2,5-Furandicarboxylic acid

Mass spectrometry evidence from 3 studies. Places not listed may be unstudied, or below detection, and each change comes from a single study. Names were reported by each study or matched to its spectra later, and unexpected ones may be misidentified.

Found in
blood serum (Mus musculus)  1 study
fruit (Prunus armeniaca)  1 study

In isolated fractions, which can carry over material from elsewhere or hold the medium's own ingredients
cultured cells, culture medium (Eggerthella lenta)  1 study

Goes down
serum of male mice | HCT-116 xenograft (vehicle) vs healthy mice | 1.7-fold (n=5)